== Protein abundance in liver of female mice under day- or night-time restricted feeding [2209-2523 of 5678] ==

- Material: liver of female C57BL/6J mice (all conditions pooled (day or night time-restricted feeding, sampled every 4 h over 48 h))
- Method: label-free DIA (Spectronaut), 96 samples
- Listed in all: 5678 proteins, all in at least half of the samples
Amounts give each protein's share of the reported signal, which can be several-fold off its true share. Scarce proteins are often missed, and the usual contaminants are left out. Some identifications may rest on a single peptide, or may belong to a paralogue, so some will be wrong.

Gene name	Protein	Amount (ppm)
Hras	GTPase HRas	13
Map2k1	Dual specificity mitogen-activated protein kinase kinase 1	13
Xpnpep3	Xaa-Pro aminopeptidase 3	13
Tfr2	Transferrin receptor protein 2	13
Hpn	Serine protease hepsin	13
Mtr	Methionine synthase	13
Pum1	Pumilio homolog 1	13
Khdrbs3	KH domain-containing, RNA-binding, signal transduction-associated protein 3	13
Gpcpd1	Glycerophosphocholine phosphodiesterase GPCPD1	13
Snx13	Sorting nexin-13	13
Polr2a	DNA-directed RNA polymerase II subunit RPB1	13
Ecsit	Evolutionarily conserved signaling intermediate in Toll pathway, mitochondrial	13
Mfn2	Mitofusin-2	13
Vma21	Vacuolar ATPase assembly integral membrane protein Vma21	13
Hgs	Hepatocyte growth factor-regulated tyrosine kinase substrate	13
Cdipt	CDP-diacylglycerol--inositol 3-phosphatidyltransferase	13
Timm10	Mitochondrial import inner membrane translocase subunit Tim10	13
Fam234a	Protein FAM234A	13
Scarb2	Lysosome membrane protein 2	13
Capns1	Calpain small subunit 1	13
Cd38	ADP-ribosyl cyclase/cyclic ADP-ribose hydrolase 1	13
Uevld	Ubiquitin-conjugating enzyme E2 variant 3	13
Mipep	Mitochondrial intermediate peptidase	13
Cpn2	Carboxypeptidase N subunit 2	13
Dek	Protein DEK	13
Casp3	Caspase-3	13
Slc25a23	Mitochondrial adenyl nucleotide antiporter SLC25A23	13
Rab9a	Ras-related protein Rab-9A	13
Srsf11	Serine and arginine-rich splicing factor 11	13
Rab21	Ras-related protein Rab-21	13
Cdc5l	Cell division cycle 5-like protein	13
Mms19	MMS19 nucleotide excision repair protein homolog	13
Gapvd1	GTPase-activating protein and VPS9 domain-containing protein 1	13
Apoc3	Apolipoprotein C-III	13
Arl1	ADP-ribosylation factor-like protein 1	13
Eif3h	Eukaryotic translation initiation factor 3 subunit H	12
Chmp4b	Charged multivesicular body protein 4b	12
Arsb	Arylsulfatase B	12
Fubp3	Far upstream element (FUSE) binding protein 3	12
Mib1	E3 ubiquitin-protein ligase MIB1	12
Stab2	Stabilin-2	12
Gadd45gip1	Large ribosomal subunit protein mL64	12
Trmt112	Multifunctional methyltransferase subunit TRM112-like protein	12
Naa20	N-alpha-acetyltransferase 20	12
Cab39	Calcium-binding protein 39	12
Ago2	Protein argonaute-2	12
Kgd4	Alpha-ketoglutarate dehydrogenase component 4	12
Ldah	Lipid droplet-associated hydrolase	12
Psme4	Proteasome activator complex subunit 4	12
Uba7	Ubiquitin-like modifier-activating enzyme 7	12
Mri1	Methylthioribose-1-phosphate isomerase	12
Larp4b	La-related protein 4B	12
Eml3	Echinoderm microtubule-associated protein-like 3	12
Sugct	Succinyl-CoA:glutarate CoA-transferase	12
Pbrm1	Protein polybromo-1	12
Celf1	CUGBP Elav-like family member 1	12
Prrc2c	Protein PRRC2C	12
Eral1	GTPase Era, mitochondrial	12
Gnas	Guanine nucleotide-binding protein G(s) subunit alpha isoforms short	12
Pir	Pirin	12
Nploc4	Nuclear protein localization protein 4 homolog	12
Naa50	N-alpha-acetyltransferase 50	12
Luc7l	Putative RNA-binding protein Luc7-like 1	12
Cops8	COP9 signalosome complex subunit 8	12
Copz1	Coatomer subunit zeta-1	12
Coa7	Cytochrome c oxidase assembly factor 7	12
Mrps7	Small ribosomal subunit protein uS7m	12
H2-Q10	H-2 class I histocompatibility antigen, Q10 alpha chain	12
Abhd6	Monoacylglycerol lipase ABHD6	12
Steap3	STEAP family member 3	12
Prdm10	PR domain zinc finger protein 10	12
Parva	Alpha-parvin	12
Nmi	N-myc-interactor	12
Myh1	Myosin-1	12
Cops3	COP9 signalosome complex subunit 3	12
Cnbp	CCHC-type zinc finger nucleic acid binding protein	12
Heatr1	HEAT repeat-containing protein 1	12
Pym1	Partner of Y14 and mago	12
Ank3	Ankyrin-3	12
Sirt5	NAD-dependent protein deacylase sirtuin-5, mitochondrial	12
Snta1	Alpha-1-syntrophin	12
Smarca5	SWI/SNF-related matrix-associated actin-dependent regulator of chromatin subfamily A member 5	12
Lyplal1	Lysophospholipase-like protein 1	12
Itga5	Integrin alpha-5	12
Gbf1	Golgi-specific brefeldin A-resistance guanine nucleotide exchange factor 1	12
Pex19	Peroxisomal biogenesis factor 19	12
Nudt5	ADP-sugar pyrophosphatase	12
Acp2	Lysosomal acid phosphatase	12
Adrm1	Proteasomal ubiquitin receptor ADRM1	12
Sirt3	NAD-dependent protein deacetylase sirtuin-3	12
Dnajb4	DnaJ homolog subfamily B member 4	12
Rab8a	Ras-related protein Rab-8A	12
Polr2b	DNA-directed RNA polymerase II subunit RPB2	12
Myo1e	Unconventional myosin-Ie	12
Ilvbl	2-hydroxyacyl-CoA lyase 2	12
Hpcal1	Hippocalcin-like protein 1	12
Psmf1	Proteasome inhibitor PI31 subunit	12
Arhgef1	Rho guanine nucleotide exchange factor 1	12
Larp4	La-related protein 4	12
Apoc1	Apolipoprotein C-I	12
Rdh14	Retinol dehydrogenase 14	12
Pdap1	28 kDa heat- and acid-stable phosphoprotein	12
Ogdhl	2-oxoglutarate dehydrogenase-like, mitochondrial	12
Stom	Stomatin	12
Cacybp	Calcyclin-binding protein	12
Prkce	Protein kinase C epsilon type	12
Anxa3	Annexin A3	12
Lars2	Probable leucine--tRNA ligase, mitochondrial	12
Ccdc25	Coiled-coil domain-containing protein 25	12
Atxn10	Ataxin-10	12
Mvd	Diphosphomevalonate decarboxylase	12
Gtf3c4	General transcription factor 3C polypeptide 4	12
Ppan	Suppressor of SWI4 1 homolog	12
Gmfb	Glia maturation factor beta	12
Nckap1	Nck-associated protein 1	12
2810459M11Rik	C2orf72-like C-terminal domain-containing protein	12
Tapt1	Transmembrane anterior posterior transformation protein 1	11
Dnm3	Dynamin-3	11
Gba1	Lysosomal acid glucosylceramidase	11
Actn2	Alpha-actinin-2	11
Cd82	CD82 antigen	11
Coq5	2-methoxy-6-polyprenyl-1,4-benzoquinol methylase, mitochondrial	11
mt-Nd3	NADH-ubiquinone oxidoreductase chain 3	11
Wdr7	WD repeat-containing protein 7	11
Rala	Ras-related protein Ral-A	11
Tex264	Testis-expressed protein 264 homolog	11
Flot1	Flotillin-1	11
Set	Protein SET	11
Mthfsl	5-formyltetrahydrofolate cyclo-ligase	11
Nme1	Nucleoside diphosphate kinase A	11
Dicer1	Endoribonuclease Dicer	11
Tha1	L-threonine aldolase	11
Alas1	5-aminolevulinate synthase, non-specific, mitochondrial	11
Cryl1	Lambda-crystallin homolog	11
Cstf2	Cleavage stimulation factor subunit 2	11
Abcb8	Mitochondrial potassium channel ATP-binding subunit	11
Prrc2a	Protein PRRC2A	11
Spcs1	Signal peptidase complex subunit 1	11
Kras	GTPase KRas	11
Supt16h	FACT complex subunit SPT16	11
Acyp1	Acylphosphatase-1	11
Adam10	Disintegrin and metalloproteinase domain-containing protein 10	11
Thbs1	Thrombospondin-1	11
Grb2	Growth factor receptor-bound protein 2	11
Smu1	WD40 repeat-containing protein SMU1	11
Ccdc22	Coiled-coil domain-containing protein 22	11
Ascc3	Activating signal cointegrator 1 complex subunit 3	11
Epn1	Epsin-1	11
Serpina1e	Alpha-1-antitrypsin 1-5	11
Apoa5	Apolipoprotein A-V	11
Lancl1	Glutathione S-transferase LANCL1	11
Eml2	Echinoderm microtubule-associated protein-like 2	11
Ptrh2	Peptidyl-tRNA hydrolase 2, mitochondrial	11
Supt5h	Transcription elongation factor SPT5	11
Pxn	Paxillin	11
Sart3	Spliceosome associated factor 3, U4/U6 recycling protein	11
Cab39l	Calcium-binding protein 39-like	11
Washc5	WASH complex subunit 5	11
Edf1	Endothelial differentiation-related factor 1	11
Rcc2	Protein RCC2	11
Actr1a	Alpha-centractin	11
Magoh/Magohb	Protein mago nashi homolog	11
Fermt3	Fermitin family homolog 3	11
Ddx19a	ATP-dependent RNA helicase DDX19A	11
Agmo	Alkylglycerol monooxygenase	11
Akt2	RAC-beta serine/threonine-protein kinase	11
Golgb1	Golgb1 protein	11
P03987	Ig gamma-3 chain C region	11
U2surp	U2 snRNP-associated SURP motif-containing protein	11
Mapk15	Mitogen-activated protein kinase 15	11
Npm1	Nucleophosmin	11
Pdk2	[Pyruvate dehydrogenase (acetyl-transferring)] kinase isozyme 2, mitochondrial	11
Nap1l1	Nucleosome assembly protein 1-like 1	11
Cope	Coatomer subunit epsilon	11
Fas	Tumor necrosis factor receptor superfamily member 6	11
Ppat	Amidophosphoribosyltransferase	11
Bcl2l13	Bcl-2-like protein 13	11
Dcakd	Dephospho-CoA kinase domain-containing protein	11
Colgalt1	Procollagen galactosyltransferase 1	11
Rbp4	Retinol-binding protein 4	11
Manba	Beta-mannosidase	11
Znf207	BUB3-interacting and GLEBS motif-containing protein ZNF207	11
Coa6	Cytochrome c oxidase assembly factor 6 homolog	11
Hdgf	Hepatoma-derived growth factor	11
Stxbp3	Syntaxin-binding protein 3	11
Ppil1	Peptidyl-prolyl cis-trans isomerase-like 1	11
Man2c1	Alpha-mannosidase 2C1	11
Lyn	Tyrosine-protein kinase Lyn	11
Map2k3	Dual specificity mitogen-activated protein kinase kinase 3	11
Lyrm4	LYR motif-containing protein 4	11
Ahcyl1	S-adenosylhomocysteine hydrolase-like protein 1	11
Mrps30	Large ribosomal subunit protein mL65	11
Ddx42	ATP-dependent RNA helicase DDX42	11
Trappc3	Trafficking protein particle complex subunit 3	11
Sgk2	Serine/threonine-protein kinase Sgk2	11
Lrrc40	Leucine-rich repeat-containing protein 40	11
Ctsf	Cathepsin F	11
Dnajb11	DnaJ homolog subfamily B member 11	11
Etnk2	Ethanolamine kinase 2	11
Pkn2	Serine/threonine-protein kinase N2	11
Psmb9	Proteasome subunit beta	11
Fbxo22	F-box only protein 22	11
Mfn1	Mitofusin-1	11
Clpp	ATP-dependent Clp protease proteolytic subunit, mitochondrial	11
Napg	Gamma-soluble NSF attachment protein	11
Dars2	Aspartate--tRNA ligase, mitochondrial	11
Commd3	COMM domain-containing protein 3	11
Sec24b	SEC24 homolog B, COPII coat complex component	11
F5	Coagulation factor V	11
Vps11	Vacuolar protein sorting-associated protein 11 homolog	11
Prrc1	Protein PRRC1	11
Cuta	Protein CutA	11
Creld2	Protein disulfide isomerase Creld2	11
Hexa	Beta-hexosaminidase subunit alpha	11
Lpgat1	Acyl-CoA:lysophosphatidylglycerol acyltransferase 1	10
Numb	Protein numb homolog	10
Mtfp1	Mitochondrial fission process protein 1	10
Ctss	Cathepsin S	10
Ogt	UDP-N-acetylglucosamine--peptide N-acetylglucosaminyltransferase 110 kDa subunit	10
Slc3a2	Amino acid transporter heavy chain SLC3A2	10
Chmp3	Charged multivesicular body protein 3	10
Mtss1	Protein MTSS 1	10
Snap23	Synaptosomal-associated protein 23	10
Ca14	Carbonic anhydrase 14	10
Gfm2	Ribosome-releasing factor 2, mitochondrial	10
Vps25	Vacuolar protein-sorting-associated protein 25	10
Tmlhe	Trimethyllysine dioxygenase, mitochondrial	10
Ubap2l	Ubiquitin-associated protein 2-like	10
Mindy1	Ubiquitin carboxyl-terminal hydrolase MINDY-1	10
Tmx2	Thioredoxin-related transmembrane protein 2	10
Mrpl17	Large ribosomal subunit protein bL17m	10
Gak	Cyclin-G-associated kinase	10
Bco2	Carotenoid-cleaving dioxygenase, mitochondrial	10
Pds5b	Sister chromatid cohesion protein PDS5 homolog B	10
Ppp6c	Serine/threonine-protein phosphatase 6 catalytic subunit	10
Ndufaf7	Protein arginine methyltransferase NDUFAF7, mitochondrial	10
Rras2	Ras-related protein R-Ras2	10
Cpsf6	Cleavage and polyadenylation specificity factor subunit 6	10
Eif2b5	Translation initiation factor eIF2B subunit epsilon	10
Ythdf3	YTH domain-containing family protein 3	10
Bzw2	eIF5-mimic protein 1	10
Pfdn2	Prefoldin subunit 2	10
Ldlr	Low-density lipoprotein receptor	10
Ndufaf1	Complex I intermediate-associated protein 30, mitochondrial	10
Fam98b	Protein FAM98B	10
Scamp3	Secretory carrier-associated membrane protein 3	10
Dhx30	ATP-dependent RNA helicase DHX30	10
Sirt2	NAD-dependent protein deacetylase sirtuin-2	10
Pik3ap1	Phosphoinositide 3-kinase adapter protein 1	10
Ddx23	Probable ATP-dependent RNA helicase DDX23	10
Pacsin2	Protein kinase C and casein kinase substrate in neurons protein 2	10
Msmo1	Methylsterol monooxygenase 1	10
Itpr2	Inositol 1,4,5-trisphosphate-gated calcium channel ITPR2	10
Tut7	Terminal uridylyltransferase 7	10
Gmpr2	GMP reductase 2	10
Tfg	PB1 domain-containing protein	10
Tmem167a	Protein kish-A	10
Pcf11	Pre-mRNA cleavage complex 2 protein Pcf11	10
Snw1	SNW domain-containing protein 1	10
Gga1	ADP-ribosylation factor-binding protein GGA1	10
Pmvk	Phosphomevalonate kinase	10
Clip1	CAP-Gly domain-containing linker protein 1	10
Klc4	Kinesin light chain 4	10
Qki	KH domain-containing RNA-binding protein QKI	10
Raph1	Ras association (RalGDS/AF-6) and pleckstrin homology domains 1	10
Dhrs7	Dehydrogenase/reductase SDR family member 7	10
Tlcd4	TLC domain-containing protein 4	10
Cdk11b	Cyclin-dependent kinase 11B	10
Mdp1	Magnesium-dependent phosphatase 1	10
Nck1	SH2/SH3 adapter protein Nck1	10
Acot7	Cytosolic acyl coenzyme A thioester hydrolase	10
Gar1	H/ACA ribonucleoprotein complex subunit 1	10
Mon2	Protein MON2 homolog	10
Alyref	THO complex subunit 4	10
Wbp2	WW domain-binding protein 2	9.9
Or51a24	Olfactory receptor 645	9.9
Nup155	Nuclear pore complex protein Nup155	9.9
Cdk4	Cyclin-dependent kinase 4	9.9
Naa35	N-alpha-acetyltransferase 35, NatC auxiliary subunit	9.9
Mcu	Calcium uniporter protein, mitochondrial	9.9
C8g	Complement component C8 gamma chain	9.9
Dmd	Dystrophin Dp71b	9.9
Atp2b1	Plasma membrane calcium-transporting ATPase 1	9.9
Wasf2	Actin-binding protein WASF2	9.8
Mrpl41	Large ribosomal subunit protein mL41	9.8
Ndrg1	Protein NDRG1	9.8
Nap1l4	Nucleosome assembly protein 1-like 4	9.8
Gtf2i	General transcription factor II-I	9.8
Prps1l1	ribose-phosphate diphosphokinase	9.8
Arl6ip1	ADP-ribosylation factor-like protein 6-interacting protein 1	9.8
Mgat2	Alpha-1,6-mannosyl-glycoprotein 2-beta-N-acetylglucosaminyltransferase	9.8
Trappc8	Trafficking protein particle complex 8	9.7
Flot2	Flotillin-2	9.7
Pabpn1	Polyadenylate-binding protein 2	9.7
Fndc3a	Fibronectin type-III domain-containing protein 3A	9.7
Yars2	Tyrosine--tRNA ligase, mitochondrial	9.7
Cmah	Cytidine monophosphate-N-acetylneuraminic acid hydroxylase	9.7
Tnpo3	Transportin-3	9.7
Acot8	Acyl-coenzyme A thioesterase 8	9.7
Ykt6	Synaptobrevin homolog YKT6	9.7
Ncstn	Nicastrin	9.7
Ifih1	Interferon-induced helicase C domain-containing protein 1	9.6
Insr	Insulin receptor	9.6
Rras	Ras-related protein R-Ras	9.6
Fxr1	RNA-binding protein FXR1	9.6
Ggact	Gamma-glutamylaminecyclotransferase	9.6
Afm	Afamin	9.6
Ppt1	Palmitoyl-protein thioesterase 1	9.6
C5	Complement C5	9.6
Pla2g15	Lysosomal phospholipase A and acyltransferase	9.6
Atp6v1f	V-type proton ATPase subunit F	9.5
Rdh10	Retinol dehydrogenase 10	9.5
Alg5	Dolichyl-phosphate beta-glucosyltransferase	9.5
Sdf2l1	Stromal cell-derived factor 2-like protein 1	9.5
Ptgs1	Prostaglandin G/H synthase 1	9.5